5-formyltetrahydrofolate cyclo-ligase (MTHFS), Homo sapiens [P49914] (entries 1 to 212 of 424)

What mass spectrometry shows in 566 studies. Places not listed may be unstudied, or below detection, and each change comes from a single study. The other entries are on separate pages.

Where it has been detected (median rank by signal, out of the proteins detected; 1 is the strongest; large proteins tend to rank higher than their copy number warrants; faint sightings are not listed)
- kidney tubules  rank 250 of 5000 (1 study)
- primary hepatocytes  rank 690 of 4900 (3 studies, 650 to 850)
- hepatocyte spheroids  rank 720 of 3200 (3 studies, 630 to 1000)
- dermal fibroblasts  rank 1000 of 6400 (3 studies, 400 to 5300)
- hepatocytes  rank 800 of 3500 (7 studies, 600 to 1200)
- liver  rank 1000 of 4700 (20 studies, middle half 860 to 1500)
- VL-17A cells  rank 1300 of 6100 (1 study)
- liver spheroids  rank 1100 of 3700 (2 studies, 760 to 1500)
- kidney tubulointerstitium  rank 1600 of 6800 (1 study)
- H460 cells  rank 1600 of 6500 (1 study)
- SiHa cells (Homo sapiens with Human papillomavirus type 16)  rank 1300 of 3900 (1 study)
- BE(2)-C cells  rank 1800 of 7400 (1 study)
- liver metastasis  rank 1800 of 7000 (1 study)
- Flp-In T-REx 293 cells  rank 2000 of 8300 (1 study)
- KM12L4a cells  rank 1700 of 5600 (1 study)
- MCF7 and T47D cells  rank 2000 of 7400 (1 study)
- kidney cortex  rank 1600 of 4600 (2 studies, 1300 to 1800)
- A549 cells (Homo sapiens with Severe acute respiratory syndrome coronavirus 2)  rank 1800 of 6000 (2 studies, 1200 to 2400)
- PSN1 cells  rank 2200 of 8900 (1 study)
- kidney  rank 1300 of 3200 (7 studies, 540 to 1800)
- renal proximal tubular epithelial cells (Homo sapiens with BK polyomavirus)  rank 2100 of 7500 (1 study)
- AGS cells  rank 1800 of 5300 (3 studies, 1500 to 2700)
- KM12C cells  rank 2000 of 6800 (1 study)
- A549 cells (Homo sapiens with Influenza A virus)  rank 2100 of 7100 (4 studies, 1600 to 3900)
- HAP1 cells  rank 2100 of 7100 (9 studies, middle half 1900 to 3300)
- renal proximal tubular epithelial cells  rank 2200 of 7500 (1 study)
- Caco-2 cells  rank 2200 of 7100 (2 studies, 710 to 3600)
- H441 cells  rank 2300 of 7700 (2 studies, 1900 to 2700)
- platelets  rank 1600 of 3800 (2 studies, 1300 to 1900)
- lung adenocarcinoma cells  rank 2200 of 7100 (2 studies, 1300 to 3100)
- T2 cells  rank 1800 of 4700 (1 study)
- BT-474 cells  rank 2100 of 6100 (3 studies, 1900 to 2900)
- iPSC-derived macrophages  rank 2600 of 9100 (1 study)
- A549 cells (Homo sapiens with Simian adenovirus Y25 with Severe acute respiratory syndrome coronavirus 2)  rank 2200 of 6400 (1 study)
- low-grade serous ovarian carcinoma cell lines  rank 2000 of 5500 (1 study)
- LNCaP cells  rank 2200 of 6100 (6 studies, 1900 to 2900)
- microglia  rank 2400 of 7200 (1 study)
- pancreatic neuroendocrine neoplasm  rank 2300 of 7000 (1 study)
- HT-29 cells  rank 2600 of 8300 (4 studies, 2200 to 4300)
- HCT-15 cells  rank 2100 of 5400 (1 study)
- A549-ACE2 cells (Homo sapiens with Severe acute respiratory syndrome coronavirus 2)  rank 2200 of 6000 (2 studies, 1700 to 2700)
- HepG2 cells  rank 2400 of 7200 (15 studies, middle half 2100 to 2700)
- MEL202 R625G-DEG cells  rank 2500 of 7900 (1 study)
- RC-K8 cells  rank 2500 of 7800 (1 study)
- skin tumor  rank 2300 of 6500 (1 study)
- A549 cells (Homo sapiens with Influenza B virus)  rank 2100 of 5300 (1 study)
- lymphoma cell lines  rank 2700 of 9100 (1 study)
- AMO-1 cells  rank 1500 of 2600 (1 study)
- HepaRG cells  rank 1400 of 2400 (1 study)
- RPMI-8226 cells  rank 2300 of 6200 (2 studies, 2200 to 2400)
- PANC-1 cells  rank 2400 of 6600 (5 studies, 1500 to 3600)
- mobilized peripheral blood CD34+ cells  rank 2700 of 8300 (1 study)
- proximal tubular epithelial cells  rank 2300 of 6400 (1 study)
- NCI-H292 cells  rank 2300 of 6000 (1 study)
- HaCaT cells (Homo sapiens with Human alphaherpesvirus 1)  rank 2200 of 5800 (1 study)
- A549 cells  rank 2400 of 6500 (24 studies, middle half 1900 to 2700)
- mammary xenograft tumor (Homo sapiens with Mus musculus)  rank 2700 of 8100 (1 study)
- Calu-3 cells (Homo sapiens with Severe acute respiratory syndrome coronavirus 2)  rank 2600 of 7400 (2 studies, 2400 to 2700)
- LGG275 astrocytoma cells  rank 2200 of 5300 (1 study)
- HaCaT cells  rank 2300 of 5800 (5 studies, 1400 to 3200)
- cervical squamous cell carcinoma cells  rank 2400 of 6300 (1 study)
- SW480 cells  rank 2700 of 7700 (4 studies, 2200 to 2900)
- Hep3B2.1-7 cells  rank 2500 of 6600 (1 study)
- mammary epithelial and breast cancer cell lines  rank 2000 of 4300 (1 study)
- pancreatic duct-like organoids  rank 2200 of 5200 (2 studies, 2200 to 2300)
- pancreatic cancer cell lines  rank 1800 of 3500 (1 study)
- PANC-1 and stellate cell co-culture  rank 1500 of 2200 (1 study)
- SNU-C5 cells (Homo sapiens with Escherichia coli)  rank 3000 of 9100 (1 study)
- embryonic stem cells  rank 3000 of 9000 (3 studies, 2700 to 6000)
- HMC3 cells  rank 2800 of 8100 (2 studies, 1200 to 4400)
- Calu-3 cells  rank 2700 of 7400 (1 study)
- A549-hACE2 cells (Homo sapiens with Severe acute respiratory syndrome coronavirus 2)  rank 2600 of 6700 (1 study)
- SNU-C5 cells  rank 2900 of 8000 (1 study)
- RKO cells  rank 2700 of 7000 (5 studies, 2600 to 3200)
- 293T cells  rank 2800 of 7600 (1 study)
- A549-hACE2 cells  rank 2600 of 6700 (1 study)
- tumor  rank 2600 of 6200 (1 study)
- 293T cells (Homo sapiens with Severe acute respiratory syndrome coronavirus 2)  rank 2800 of 7600 (1 study)
- HEK293A cells  rank 2200 of 4400 (1 study)
- iPSC-derived astrocytes  rank 2700 of 6900 (2 studies, 1400 to 4000)
- CD4+ CAR-T cells  rank 2400 of 5100 (1 study)
- heart left ventricle  rank 2700 of 6800 (2 studies, 2300 to 3100)
- T47D cells  rank 2600 of 5900 (3 studies, 2200 to 4000)
- OE19 cells  rank 1900 of 3200 (1 study)
- RCC4 cells  rank 2700 of 6300 (1 study)
- skeletal muscle  rank 2300 of 4700 (3 studies, 2200 to 2600)
- prostate tumor orthograft (Homo sapiens with Mus musculus)  rank 1800 of 3000 (1 study)
- blood platelets  rank 2000 of 3700 (2 studies, 1700 to 2300)
- hepatic progenitor cells  rank 2000 of 3400 (1 study)
- C3A cells  rank 2000 of 3400 (1 study)
- HEK293T cells  rank 2700 of 6400 (26 studies, middle half 2200 to 3600)
- SK-OV-3 cells  rank 2400 of 4800 (3 studies, 1300 to 3200)
- jejunal enterocytes  rank 2700 of 6200 (1 study)
- A431 cells  rank 2700 of 6200 (2 studies, 2000 to 3400)
- neutrophils  rank 2000 of 3200 (3 studies, 1300 to 2000)
- H1299 cells  rank 2900 of 7300 (3 studies, 2000 to 3200)
- MM.1S cells  rank 2900 of 6800 (5 studies, 2500 to 4200)
- exocrine pancreas  rank 2600 of 5800 (2 studies, 2000 to 3200)
- oral squamous cell carcinoma  rank 2300 of 4600 (1 study)
- VCaP cells  rank 2800 of 6300 (2 studies, 1500 to 4000)
- Capan-2 cells  rank 2400 of 4900 (1 study)
- NB1 cells  rank 3200 of 8300 (2 studies, 3000 to 3400)
- skin fibroblasts  rank 3000 of 7300 (2 studies, 2400 to 3600)
- podocytes  rank 1900 of 2900 (1 study)
- SK-MEL-28 cells  rank 2900 of 7000 (2 studies, 2100 to 3800)
- fibroblasts (Homo sapiens with Murine respirovirus)  rank 3000 of 7300 (1 study)
- NB4 cells  rank 2500 of 4900 (2 studies, 1700 to 3200)
- gastric cancer cell lines  rank 3100 of 7500 (1 study)
- Kasumi-1 cells  rank 2300 of 4200 (1 study)
- fibroblasts  rank 3000 of 7000 (2 studies, 2900 to 3000)
- T24 cells  rank 3100 of 7700 (2 studies, 2200 to 4000)
- pancreatic islets  rank 2700 of 5800 (2 studies, 2200 to 3200)
- KBM-7 cells  rank 3100 of 7500 (1 study)
- SW1990 cells  rank 3000 of 7000 (1 study)
- bile duct  rank 2400 of 4600 (1 study)
- A549 cells (Homo sapiens with Human adenovirus C serotype 5)  rank 2700 of 5600 (1 study)
- MCF-7 cells  rank 2900 of 6400 (20 studies, middle half 2300 to 3400)
- NCI-H2030 cells  rank 2700 of 5600 (2 studies, 2400 to 3100)
- LS1034 cells  rank 3200 of 7900 (1 study)
- KM12SM cells  rank 3000 of 6700 (1 study)
- HCT116 cells  rank 2900 of 6500 (18 studies, middle half 2400 to 3800)
- Flp-In 293 cells  rank 3200 of 7700 (1 study)
- lung tumor  rank 3000 of 6800 (2 studies, 2100 to 4000)
- dermal microvascular endothelial cells  rank 3000 of 6700 (2 studies, 1800 to 4200)
- HEL cells  rank 2700 of 5500 (1 study)
- MOLT-4 cells  rank 2900 of 6100 (1 study)
- Ramos cells  rank 2700 of 5500 (4 studies, 2400 to 2800)
- DLD-1 cells  rank 3500 of 8900 (3 studies, 1500 to 3500)
- mature monocyte-derived dendritic cells (Homo sapiens with human herpesvirus 1)  rank 2300 of 3800 (1 study)
- MDA-MB-468 cells  rank 3500 of 8800 (2 studies, 2900 to 4000)
- brain microvascular endothelial cells  rank 2700 of 5300 (1 study)
- Panc 10.05 cells  rank 2800 of 5500 (1 study)
- heart  rank 2500 of 4400 (2 studies, 2100 to 2900)
- sperm  rank 3100 of 6800 (2 studies, 2500 to 3700)
- pancreas  rank 3000 of 6300 (2 studies, 2700 to 3300)
- myocardium  rank 2900 of 6000 (1 study)
- iPSC-derived microglia  rank 3100 of 6700 (2 studies, 1900 to 4300)
- HepAD38 cells  rank 2500 of 4400 (1 study)
- LNCaP AI cells  rank 3100 of 6700 (1 study)
- monocyte-derived macrophages  rank 2700 of 5100 (2 studies, 2400 to 3000)
- colon cancer cells  rank 3000 of 6100 (1 study)
- giant cell tumor of bone cells  rank 3200 of 7000 (1 study)
- blood neutrophils  rank 2400 of 4000 (5 studies, 750 to 2900)
- HEK293 cells  rank 3300 of 7100 (30 studies, middle half 2800 to 3500)
- peripheral blood mononuclear cells  rank 3100 of 6300 (3 studies, 3000 to 3400)
- iPSC-derived cardiomyocytes  rank 3100 of 6400 (4 studies, 1300 to 4300)
- NCI-H1568 cells  rank 3300 of 7200 (1 study)
- mature monocyte-derived dendritic cells (Homo sapiens with human herpesvirus 2)  rank 2400 of 3800 (1 study)
- A549-ACE2 cells  rank 2900 of 5700 (3 studies, 1800 to 3500)
- NCI-H838 cells  rank 2200 of 3100 (1 study)
- A549-ACE2 cells (Homo sapiens with Severe acute respiratory syndrome-related coronavirus)  rank 3000 of 5700 (1 study)
- leukemic stem/progenitor cells  rank 3500 of 7800 (1 study)
- prostate cancer organoids  rank 3300 of 7100 (1 study)
- breast tumor  rank 2800 of 4900 (3 studies, 2600 to 4500)
- Hs 578T cells  rank 2900 of 5500 (1 study)
- HCC1937 cells  rank 2500 of 4100 (1 study)
- prostate cancer cells  rank 3900 of 9600 (1 study)
- SK-MEL-147 cells  rank 3500 of 8000 (1 study)
- SW620 cells  rank 3300 of 6800 (3 studies, 2500 to 3900)
- memory T cells  rank 3000 of 5500 (1 study)
- iPSC-derived myoblasts  rank 3000 of 5700 (1 study)
- bone marrow plasma cells  rank 2800 of 4900 (2 studies, 1500 to 4100)
- T-ALL cells  rank 3400 of 7500 (1 study)
- Huh7 cells  rank 3400 of 7400 (9 studies, middle half 2900 to 4400)
- HEK293T cells (Homo sapiens with Severe acute respiratory syndrome coronavirus 2)  rank 2900 of 5200 (1 study)
- AsPC-1 cells  rank 3300 of 6700 (1 study)
- ovarian tumor  rank 3600 of 8100 (2 studies, 3400 to 3800)
- T-REx-293 cells  rank 3800 of 8900 (1 study)
- soleus muscle  rank 3100 of 5800 (1 study)
- PEO1 cells  rank 3200 of 6300 (1 study)
- 1BR3-hTERT cells  rank 3500 of 7400 (1 study)
- right atrium  rank 2900 of 5200 (2 studies, 2600 to 3300)
- SEM cells  rank 3700 of 8100 (1 study)
- OCI-Ly1 cells  rank 3600 of 7900 (1 study)
- EA.hy926 cells  rank 3600 of 7900 (2 studies, 3100 to 4100)
- HFFF2 cells  rank 3400 of 6700 (1 study)
- U2OS cells  rank 3500 of 7400 (9 studies, middle half 3200 to 3900)
- TEX cells  rank 3400 of 6800 (1 study)
- anterior lens capsule  rank 3000 of 5500 (1 study)
- Jurkat cells  rank 3500 of 7100 (10 studies, middle half 2800 to 3700)
- BT-20 cells  rank 3700 of 8100 (1 study)
- cancer cell lines  rank 3500 of 6900 (2 studies, 3400 to 3500)
- colorectal cancer organoids  rank 3300 of 6200 (3 studies, 1600 to 3900)
- monocyte-derived mature dendritic cells (Homo sapiens with Human alphaherpesvirus 1)  rank 2600 of 3900 (1 study)
- stem cell-derived cardiomyocyte aggregates  rank 2600 of 4000 (1 study)
- ARPE-19 cells  rank 3400 of 6600 (2 studies, 2200 to 4600)
- Huh7 cells (Homo sapiens with Severe acute respiratory syndrome coronavirus 2)  rank 3200 of 5900 (2 studies, 2900 to 3500)
- A2780 cells  rank 3600 of 7600 (2 studies, 3400 to 3900)
- hTERT RPE-1 cells  rank 3700 of 7800 (2 studies, 3200 to 4100)
- MD55A3 cells  rank 3700 of 7700 (1 study)
- fibroblasts (Homo sapiens with Human betaherpesvirus 5)  rank 3500 of 6900 (1 study)
- HT-1080 cells  rank 3800 of 8200 (3 studies, 3100 to 5500)
- osteosarcoma cells  rank 3500 of 7100 (1 study)
- RD cells  rank 3700 of 7700 (2 studies, 3100 to 4300)
- THP-1 macrophages  rank 3100 of 5600 (2 studies, 3000 to 3200)
- NCI-H660 cells  rank 4100 of 9500 (1 study)
- left ventricle  rank 3300 of 6200 (3 studies, 2900 to 3500)
- HPAC cells  rank 3300 of 6100 (1 study)
- WM239A cells  rank 3600 of 7200 (1 study)
- colorectal adenoma  rank 3000 of 5200 (2 studies, 2600 to 3500)
- A-498 cells  rank 3600 of 7400 (1 study)
- glioblastoma cells  rank 4000 of 8700 (2 studies, 3100 to 4800)
- BLM cells  rank 3700 of 7700 (1 study)
- pancreatic tumor  rank 3700 of 7600 (1 study)
- ML-2 cells  rank 3200 of 5800 (1 study)
- iPSC-derived neurons  rank 3400 of 6300 (2 studies, 3000 to 3800)
- LS180 cells  rank 4500 of 11000 (1 study)
- interventricular septum  rank 3200 of 5400 (1 study)
- naive T cells  rank 3200 of 5400 (1 study)
- HPAF-II cells  rank 3000 of 4900 (1 study)
- SH-SY5Y cells  rank 4000 of 8600 (2 studies, 3000 to 5000)
- pluripotent stem cells  rank 3300 of 5600 (1 study)